**Homo sapiens SIRT2 – NAD-dependent protein deacetylase sirtuin-2 (entries 1 to 253 of 507)**

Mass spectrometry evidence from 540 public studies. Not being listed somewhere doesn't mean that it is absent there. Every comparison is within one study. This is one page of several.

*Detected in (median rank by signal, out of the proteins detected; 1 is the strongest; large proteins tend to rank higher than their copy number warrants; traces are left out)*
white matter — #48 of 2000 (6 studies, 42 to 120)
brainstem — #130 of 4000 (1 study)
substantia nigra — #150 of 3200 (4 studies, 47 to 210)
sensorimotor cortex — #160 of 3200 (1 study)
premotor cortex — #180 of 3700 (1 study)
entorhinal cortex — #220 of 4800 (1 study)
hippocampus — #220 of 4100 (4 studies, 180 to 300)
CA1 region of hippocampus — #260 of 5300 (1 study)
brain — #230 of 3800 (7 studies, 6 to 820)
cerebral cortex — #270 of 5500 (5 studies, 160 to 430)
occipital cortex — #250 of 3800 (1 study)
parietal cortex — #260 of 3700 (1 study)
motor cortex — #240 of 3000 (1 study)
perirhinal cortex — #320 of 4900 (1 study)
middle temporal gyrus — #270 of 3200 (1 study)
temporal cortex — #340 of 4800 (2 studies, 260 to 430)
temporal lobe — #320 of 3800 (1 study)
frontal cortex — #320 of 3500 (6 studies, 92 to 580)
brain parenchyma — #130 of 570 (1 study)
medulla oblongata — #310 of 2900 (1 study)
amygdala — #260 of 1700 (1 study)
Purkinje cells — #410 of 3400 (1 study)
cerebellum — #490 of 3700 (5 studies, 390 to 850)
NT2-D1 cells — #640 of 4800 (1 study)
brain capillary — #220 of 390 (1 study)
cerebellar cortex — #430 of 1500 (1 study)
olfactory bulb — #620 of 3000 (2 studies, 540 to 690)
dorsolateral prefrontal cortex — #630 of 2800 (1 study)
high-grade glioma — #860 of 3500 (2 studies, 590 to 1100)
prefrontal cortex — #610 of 1600 (3 studies, 360 to 1100)
trigeminal ganglion — #750 of 2300 (1 study)
glioblastoma tumor — #890 of 3100 (1 study)
soleus muscle — #1100 of 4700 (2 studies, 620 to 1600)
dentate gyrus — #1200 of 4900 (1 study)
midbrain organoids — #1300 of 4400 (2 studies, 660 to 1900)
retinal pigment epithelium — #1700 of 7100 (1 study)
diffuse intrinsic pontine glioma cells — #1100 of 2600 (1 study)
glioblastoma — #1300 of 3600 (7 studies, 45 to 4100)
myotubes — #1000 of 2100 (1 study)
iPSC-derived microglia — #1800 of 6500 (3 studies, 1400 to 2900)
organotypic epidermis — #1900 of 6700 (1 study)
lung — #2200 of 8800 (3 studies, 2100 to 3000)
induced neurons — #1900 of 5900 (3 studies, 1600 to 1900)
pleura — #1800 of 5500 (1 study)
cortical organoids — #1700 of 4900 (4 studies, 1400 to 2100)
heart left ventricle — #2100 of 6800 (2 studies)
brain organoids (Homo sapiens with Oropouche virus) — #1900 of 5200 (1 study)
iPSC-derived neurons — #2100 of 6800 (4 studies, 610 to 3200)
Flp-In T-REx 293 cells — #2400 of 8300 (1 study)
skeletal muscle fibers — #1300 of 2300 (2 studies, 1100 to 1400)
bronchoalveolar lavage fluid — #1800 of 4600 (1 study)
RC-K8 cells — #2400 of 7800 (1 study)
iPSC-derived retinal pigment epithelium — #2400 of 7600 (1 study)
neurons — #2100 of 5800 (1 study)
Flp-In 293 cells — #2500 of 7700 (1 study)
meninges — #1400 of 2400 (1 study)
iPSC-derived dopaminergic neurons — #2700 of 8800 (1 study)
skin organoid epidermis — #2400 of 7100 (1 study)
neutrophils — #1800 of 3900 (2 studies, 1300 to 2400)
WaGa cells (Homo sapiens with Merkel cell polyomavirus) — #1900 of 4200 (1 study)
left atrium — #2200 of 5300 (1 study)
medulloblastoma tumor — #2800 of 8300 (1 study)
double-positive cells — #2300 of 5800 (1 study)
adrenal gland — #2400 of 6300 (3 studies, 2100 to 4100)
MAST109 cells — #2900 of 8700 (1 study)
AML blasts — #2300 of 5800 (2 studies, 1700 to 3000)
iPSC-derived midbrain dopaminergic neurons — #2500 of 6800 (2 studies, 2500 to 2600)
KCNR cells — #2900 of 8700 (1 study)
esophagus — #2100 of 4700 (2 studies)
mature monocyte-derived dendritic cells (Homo sapiens with human herpesvirus 1) — #1900 of 3800 (1 study)
hippocampal graft (Homo sapiens with Mus musculus) — #2700 of 7600 (1 study)
skeletal muscle — #1800 of 3200 (7 studies, 1000 to 2600)
iPSC-derived neural cells — #2900 of 8300 (1 study)
medulloblastoma — #2800 of 7700 (2 studies, 2700 to 2900)
OPM-2 cells — #2900 of 8100 (1 study)
telencephalic organoids — #2500 of 5900 (1 study)
blood platelets — #2000 of 3700 (2 studies, 1900 to 2000)
microglia — #2700 of 7200 (1 study)
mammary xenograft tumor (Homo sapiens with Mus musculus) — #2900 of 8100 (1 study)
prostate tumor orthograft (Homo sapiens with Mus musculus) — #1800 of 3000 (1 study)
endometrium — #2100 of 4000 (1 study)
jejunal enterocytes — #2600 of 6200 (1 study)
adipocytes — #1800 of 3000 (1 study)
HEK293 Flp-In cells — #3100 of 8400 (1 study)
platelets — #2000 of 3500 (3 studies, 1900 to 2200)
dermal fibroblasts — #2600 of 5800 (5 studies, 1500 to 4000)
cultured adipocytes — #2600 of 6000 (1 study)
SK-MEL-28 cells — #3500 of 11000 (1 study)
iPSC-derived astrocytes — #2800 of 6900 (3 studies, 2200 to 3900)
SK-BR-3 cells — #2500 of 5600 (1 study)
left ventricle myocardium — #1800 of 2800 (1 study)
UT-7 cells — #2600 of 5900 (1 study)
kidney — #2700 of 6400 (1 study)
pelvis bone marrow — #2500 of 5500 (1 study)
peripheral blood mononuclear cells — #2700 of 6300 (3 studies, 2400 to 2800)
osteoblasts — #2900 of 7100 (1 study)
blood — #2000 of 3400 (1 study)
skin-derived mast cells — #2200 of 4100 (1 study)
Calu-3 cells (Homo sapiens with Severe acute respiratory syndrome coronavirus 2) — #3000 of 7500 (2 studies, 2300 to 3800)
intestinal organoid monolayers (Homo sapiens with microbial community) — #2800 of 6300 (1 study)
melanoma — #3000 of 7400 (2 studies, 2900 to 3200)
Mast97 cells — #3300 of 8700 (1 study)
AsPC-1 cells — #2900 of 6700 (1 study)
monocyte-derived macrophages — #2700 of 5800 (5 studies, 2500 to 3600)
Panc-1 cells — #2900 of 6600 (5 studies, 2400 to 3200)
MEL202 R625G-DEG cells — #3200 of 7900 (1 study)
right atrium — #2600 of 5200 (2 studies)
low-density neutrophils — #2000 of 3100 (1 study)
myocardium — #2800 of 6000 (1 study)
cerebral organoids — #2900 of 6500 (6 studies, 1200 to 3700)
LP-1 cells — #3300 of 8100 (1 study)
LNCaP cells — #2900 of 6300 (5 studies, 2200 to 3100)
THP-1 macrophages — #2700 of 5500 (5 studies, 2000 to 3600)
iPSC-derived macrophages — #2700 of 5300 (3 studies, 2600 to 4900)
thoracic aorta — #3000 of 6800 (1 study)
PeTa cells — #2200 of 3700 (1 study)
pluripotent stem cell-derived neurons — #2300 of 4100 (1 study)
jejunal mucosa — #2900 of 6400 (1 study)
thyroid gland — #2300 of 4000 (1 study)
RS4;11 cells — #2800 of 5800 (1 study)
right atrial appendage — #2300 of 3900 (1 study)
colon — #2600 of 4800 (3 studies, 1100 to 4300)
MV4-11 cells — #3000 of 6300 (6 studies, 2500 to 3800)
NALM-6 cells — #3400 of 8100 (1 study)
breast tumor — #2900 of 5800 (2 studies, 2400 to 3400)
lymphoma cell lines — #3600 of 9100 (1 study)
left ventricle — #2800 of 5600 (4 studies, 2300 to 3600)
leukemic stem/progenitor cells — #3400 of 7800 (1 study)
differentiated neurons — #2200 of 3200 (1 study)
anterior lens capsule — #2800 of 5500 (1 study)
iPSC-derived neuronal cells — #3300 of 7600 (1 study)
K029A cells — #3100 of 6600 (1 study)
MelJuSo cells — #3100 of 6700 (1 study)
T-REx-293 cells — #3200 of 7100 (2 studies)
keratinocytes — #2700 of 4900 (1 study)
HFFF-TERT fibroblasts (Homo sapiens with Human betaherpesvirus 5) — #3400 of 7800 (1 study)
lung endothelial cells — #3600 of 8500 (1 study)
CD8+ CAR-T cells — #3100 of 6400 (1 study)
U937 cells — #3000 of 6100 (4 studies, 2700 to 3600)
bone marrow plasma cells — #3000 of 5900 (1 study)
bone marrow mesenchymal stem cells — #3300 of 7100 (1 study)
kidney tubular epithelial cells — #3800 of 9200 (1 study)
LGG275 astrocytoma cells — #2900 of 5300 (1 study)
epidermis of skin equivalent — #2400 of 3700 (1 study)
liver endothelial cells — #3600 of 8400 (1 study)
glioma stem cells — #3600 of 8500 (2 studies, 3000 to 4300)
Hs 578T cells — #2900 of 5500 (1 study)
KM12 cells — #2600 of 4300 (1 study)
RD cells — #3500 of 7700 (2 studies, 2900 to 4100)
dermal lymphatic endothelial cells — #2700 of 4600 (1 study)
THP-1 cells — #3100 of 6000 (7 studies, 1600 to 4200)
COR-L24 cells — #3700 of 8500 (1 study)
synovial fibroblasts — #3100 of 6000 (1 study)
skeletal muscle myotubes — #2300 of 3300 (1 study)
exocrine pancreas — #3100 of 5800 (2 studies, 2700 to 3400)
fibroblasts (Homo sapiens with human cytomegalovirus) — #3300 of 6600 (1 study)
Caco-2 cells — #3100 of 6000 (2 studies, 2700 to 3600)
kidney tubules — #2800 of 5000 (1 study)
coronary artery smooth muscle cells — #2600 of 4000 (1 study)
subcutaneous adipose tissue — #2800 of 4800 (2 studies, 2200 to 3400)
macrophages — #2400 of 3600 (2 studies, 2300 to 2600)
cervical squamous cell carcinoma cells — #3200 of 6300 (1 study)
interventricular septum — #3000 of 5400 (1 study)
iPSC-derived endothelial cells — #3400 of 6700 (1 study)
mobilized peripheral blood CD34+ cells — #3700 of 8300 (1 study)
cardiac endothelial cells — #3800 of 8400 (1 study)
Caco-2 cells (Homo sapiens with Severe acute respiratory syndrome coronavirus 2) — #3000 of 5200 (1 study)
kidney endothelial cells — #3800 of 8500 (1 study)
A549-ACE2 cells — #3300 of 6300 (1 study)
tumor-associated macrophages — #2800 of 4700 (2 studies, 1800 to 3900)
breast — #3400 of 6600 (2 studies, 3100 to 3600)
IMR-90 cells — #3600 of 7500 (1 study)
iPSC-derived astrocytes (Homo sapiens with JC polyomavirus) — #3600 of 7600 (1 study)
RCC4 cells — #3300 of 6300 (1 study)
U1 cells (Homo sapiens with Human immunodeficiency virus 1) — #3400 of 6400 (1 study)
skin — #2900 of 4700 (3 studies, 1300 to 3300)
brain microvascular endothelial cells — #3100 of 5300 (3 studies, 2600 to 4000)
MFM223 and MDA-MB-231 cells — #3500 of 6900 (1 study)
QBI-293 cells — #3500 of 7000 (1 study)
AMO-1 cells — #3100 of 5300 (1 study)
pancreatic neuroendocrine neoplasm — #3500 of 7000 (1 study)
iPSC-derived cortical neurons — #3100 of 5500 (2 studies, 2500 to 3800)
ovarian clear cell carcinoma cells — #3300 of 6100 (1 study)
A549-ACE2 cells (Homo sapiens with Severe acute respiratory syndrome coronavirus 2) — #3400 of 6300 (1 study)
GSC456 glioblastoma stem cells — #3600 of 7000 (1 study)
T cells — #3100 of 5300 (2 studies, 2800 to 3400)
blood neutrophils — #2800 of 4300 (5 studies, 1900 to 3100)
MDA-MB-468 cells — #3500 of 6700 (3 studies, 2600 to 4700)
blood outgrowth endothelial cells — #3900 of 8300 (1 study)
liver — #3100 of 5100 (11 studies, middle half 2800 to 3500)
monocytes — #2700 of 3900 (1 study)
MDA-MB-231-LM2 cells — #3200 of 5600 (1 study)
SW480 cells — #3900 of 8200 (2 studies, 3100 to 4800)
MEG-01 cells — #3700 of 7300 (2 studies, 3300 to 4100)
cancer-associated fibroblasts — #3600 of 6700 (2 studies, 2500 to 4600)
MM.1S cells — #3500 of 6400 (4 studies, 2800 to 4900)
lung microvascular endothelial cells — #3000 of 4600 (1 study)
KMS-34 cells — #3000 of 4700 (1 study)
colorectal tumor — #4400 of 10000 (1 study)
bronchial epithelial cells (Homo sapiens with Severe acute respiratory syndrome-related coronavirus) — #3200 of 5400 (1 study)
osteosarcoma cells — #3700 of 7100 (1 study)
NB1 cells — #4000 of 8300 (2 studies, 3200 to 4800)
differentiated neural progenitor cells — #3400 of 5900 (1 study)
aortic endothelial cells — #4100 of 8600 (1 study)
MM6 cells — #3400 of 5900 (1 study)
THP-1 macrophages (Homo sapiens with Vaccinia virus) — #3700 of 7200 (1 study)
HEK293 cells — #3700 of 7100 (24 studies, middle half 3200 to 4300)
endothelial colony forming cells — #4000 of 8300 (1 study)
bone marrow mesenchymal stromal cells — #3400 of 5800 (1 study)
cancer cell lines — #3600 of 6600 (1 study)
foreskin fibroblasts — #3800 of 7200 (1 study)
neural progenitor cells — #3400 of 5700 (1 study)
K562 cells — #3700 of 7100 (13 studies, middle half 3000 to 4000)
prostate cancer cells — #4400 of 9600 (1 study)
brain endothelial cells — #4100 of 8500 (1 study)
placenta barrier model — #3800 of 7000 (1 study)
hepatocytes — #3000 of 4500 (1 study)
pancreatic stellate cells — #2900 of 4200 (1 study)
PSN1 cells — #4200 of 8900 (1 study)
A-498 cells — #3900 of 7400 (1 study)
HFFF-TERT fibroblasts (Homo sapiens with human cytomegalovirus) — #3400 of 5800 (1 study)
SU.86.86 cells — #4000 of 7900 (1 study)
Mono-Mac-6 cells — #3500 of 6000 (1 study)
RH36 cells — #2900 of 4300 (1 study)
dental pulp stem cells — #3000 of 4400 (1 study)
MOLM-13 cells — #3500 of 5800 (3 studies, 1900 to 4800)
SW1990 cells — #3800 of 7000 (1 study)
memory T cells — #3400 of 5500 (1 study)
hTERT RPE-1 cells — #4000 of 7800 (2 studies)
bronchial epithelial cells — #3400 of 5500 (1 study)
HEK293T cells — #3900 of 7300 (14 studies, middle half 3400 to 4500)
SaOS-2 cells — #3800 of 7000 (1 study)
1321N1 cells — #4800 of 11000 (1 study)
iPSC-derived cardiomyocytes — #3700 of 6500 (1 study)
RKO cells — #3900 of 7300 (3 studies, 2100 to 5100)
EOL-1 cells — #3500 of 5900 (1 study)
SET-2 cells — #3500 of 5900 (1 study)
aortic smooth muscle cells — #3300 of 5300 (1 study)
Merkel cell carcinoma xenograft tumor (Homo sapiens with Mus musculus) — #4800 of 11000 (1 study)
Ramos cells — #3800 of 6800 (1 study)
mesenchymal stem cells — #3800 of 6900 (2 studies, 3800 to 3900)
skin tumor — #3700 of 6500 (1 study)
Jurkat cells — #4000 of 7500 (9 studies, middle half 3700 to 4400)
OCI-AML3 cells — #3600 of 6000 (1 study)
SW1463 cells — #4300 of 8600 (1 study)
HUVEC — #4000 of 7500 (4 studies, 3000 to 4100)
SUM159PT cells — #3600 of 6000 (4 studies, 3000 to 4400)
TEX cells — #3800 of 6800 (1 study)
HT-1080 cells — #4400 of 8900 (1 study)
skull — #3300 of 5100 (1 study)
choroid plexus organoids — #3700 of 6300 (1 study)
JJN-3 cells — #4300 of 8400 (1 study)
BT-549 cells — #4000 of 7200 (2 studies, 3900 to 4100)